## Chlorocebus sabaeus PSMA2 (Proteasome subunit alpha type) [A0A0D9RS97]

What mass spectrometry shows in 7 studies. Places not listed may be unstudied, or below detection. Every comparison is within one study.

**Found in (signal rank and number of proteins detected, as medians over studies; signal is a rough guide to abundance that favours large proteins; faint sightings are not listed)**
Vero E6 cells (Chlorocebus sabaeus with Severe acute respiratory syndrome coronavirus 2) | no. 430 of 2900 (6 studies, 240 to 2400)
COS-7 cells | no. 950 of 7900 (1 study)
Vero E6 cells | no. 1400 of 5100 (2 studies, 590 to 2200)